== si:ch211-202f3.3 (Calpain-1 catalytic subunit), Danio rerio [A0A8M6Z1T3] ==

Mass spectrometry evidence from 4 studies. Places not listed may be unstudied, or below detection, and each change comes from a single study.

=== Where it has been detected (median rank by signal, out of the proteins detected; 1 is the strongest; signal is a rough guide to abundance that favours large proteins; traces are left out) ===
embryo: #590 of 7700 (1 study)
larval trunk: #2900 of 6800 (1 study)
sperm: #3300 of 4700 (1 study)
larva: #4100 of 6000 (1 study)